**Gk1 – Glycerol kinase, Drosophila melanogaster [Q9W0U0]**

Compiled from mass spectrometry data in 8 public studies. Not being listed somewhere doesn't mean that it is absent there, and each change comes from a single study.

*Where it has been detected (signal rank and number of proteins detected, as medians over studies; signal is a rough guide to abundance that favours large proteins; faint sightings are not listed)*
prepupa: rank 1600 of 6900 (1 study)
midgut: rank 980 of 1900 (2 studies, 930 to 1000)
head: rank 1700 of 5300 (3 studies, 1300 to 1700)
larva: rank 2400 of 5100 (2 studies, 2100 to 2700)

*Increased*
dissected guts of adult male Drosophila melanogaster; P. entomophila infection (6 h) vs uninfected: 1.7x (n=5)
dissected guts of adult male Drosophila melanogaster; P. entomophila infection (16 h) vs uninfected: 1.7x (n=5)